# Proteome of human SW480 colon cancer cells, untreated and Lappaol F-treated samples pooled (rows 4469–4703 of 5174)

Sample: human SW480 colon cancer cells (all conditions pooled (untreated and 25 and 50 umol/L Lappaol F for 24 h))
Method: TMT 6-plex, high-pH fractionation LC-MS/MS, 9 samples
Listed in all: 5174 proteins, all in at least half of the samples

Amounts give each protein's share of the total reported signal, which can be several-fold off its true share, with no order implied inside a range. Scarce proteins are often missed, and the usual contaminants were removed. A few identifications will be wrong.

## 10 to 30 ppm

AACS
ABCD1
ACY1
ADD3
AGPAT2
AP5M1
ARHGEF5
ATF7
ATRIP
BBC3
BEND3
BRF1
BRI3BP
BUD13
BUD23
C19orf47
C1orf198
C2orf49
C6orf89
CASKIN2/LSM7
CASP6
CBX2
CCDC146
CCDC71L
CCNA2
CCNK
CCS
CD55
CDAN1
CDC25C
CDK8
CHD8
CHEK2
CLIC3
COG8
COL6A2
COMMD1
COQ3
COX20
CSNK1G1
CSPP1
CYBC1
DAXX
DCTN5
DDA1
DDX59
DENND1A
DFFB
DKK1
DNAJC19
DNAJC30
DOK1
DVL1/DVL1P1
EI24
ELF1
ENDOG
ERBB2
FAM107B
FAM234A
FHIP2B
GALNT6
GALNT7
GCC1
GLRX
GPAA1
GPRC5A
GRPEL2
GSTZ1
H3-3A
HDHD2
HEATR6
HERC4
HOMER3
HPSE
HSD17B7
HSPA13
IL16
ING1
INPPL1
INTS9
IPO8
IRF3
IRGQ
KEAP1
KIF5C/KIF5A
KIFAP3
KITLG
KLHL26
KNSTRN
LENG8
LGALS8
LIG4
LIPA
LYRM7
MAN1B1
MAP3K7
MAPK8/MAPK9/MAPK10
MAPRE3
MCRIP2
MED21
METTL14
METTL15P1/METTL15
MICALL2
MIDEAS
MINDY3
MOCS3
MSRA
MTARC1
MTX3
MYLK
MYO19
NAA16
NAA20
NABP2/NABP1
NADK2
NAT14
NCOA3
NDOR1
NHEJ1
NKAPL/NKAP
NME3
NMRAL1
NOCT
NOTCH1
NR2C2AP
NTHL1
NUCKS1
NUMB
OPA3
OPTN
ORC6
OXSM
PAM16
PANK3
PARD6B
PATJ
PC
PCBD1
PCNT
PDK1
PFKFB4
PHAX
PHF20L1
PIGU
PISD
PNPO
POGLUT1
POLE2
POLR1D
PPP3CB
PPP4R1
PSPH
PTDSS2
PUS3
R3HDM1
RAB31
RASA1
RASAL2
RBM7
REEP4
RHOF
RIPK2
RMND1
RNF216
ROR2
RRP36
RTCA
SATB2/SATB1
SCML2
SCO2
SECISBP2L
SELENOH
SEZ6L2
SIRT3
SLC12A7
SMAD3
SMIM12
SMIM20
SNRNP27
SNUPN
SNX11
SNX17
SOX9
SPRY4
SPRYD7
SS18
SSH3
STIM1
STK11
STN1
STX10
TAB2/TAB3
TAP1
TBC1D24
TCF12
TCTN3
TDP1
TGOLN2
TMEM165
TMSB15B/TMSB15A
TNFRSF12A
TOP3A
TOPBP1
TP53RK
TRADD
TRIM21
TRIM4
TRIP6
TRMT10A
TTC9C
TTK
TWSG1
UBE2E2/UBE2E3
UBE2Q2/UBE2Q1
UBL7
UBTD1/UBTD2
USP28
VMA12
VPS11
VPS26B
VPS35L
WASF1
WASHC5
WDR76
WDR89
WDTC1
XRCC3
YEATS4
ZCCHC9
ZNF275
ZNF277
ZNF281
ZNF48
ZNF592
ZWINT